== 60S ribosomal protein L27 (RPL27), Canis lupus ==

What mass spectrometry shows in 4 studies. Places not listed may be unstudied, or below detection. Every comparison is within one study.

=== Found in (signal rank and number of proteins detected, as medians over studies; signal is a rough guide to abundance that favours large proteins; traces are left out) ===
- MDCK cells | no. 110 of 740 (1 study)
- SI-6 cells (Canis lupus familiaris with Influenza A virus) | no. 170 of 1300 (1 study)
- MDCK cells (Canis lupus familiaris with Influenza A virus) | no. 190 of 1300 (1 study)

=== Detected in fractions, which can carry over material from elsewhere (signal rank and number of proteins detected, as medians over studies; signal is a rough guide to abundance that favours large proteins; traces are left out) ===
- dog uterine stromal cells, extracellular vesicles | no. 85 of 2200 (1 study)
- duodenum, mucus | no. 330 of 3300 (1 study)
- ileum, mucus | no. 520 of 3100 (1 study)
- proximal colon, mucus | no. 610 of 3200 (1 study)
- cecum, mucus | no. 590 of 2700 (1 study)
- jejunum, mucus | no. 670 of 3500 (1 study)
- distal colon, mucus | no. 790 of 3600 (1 study)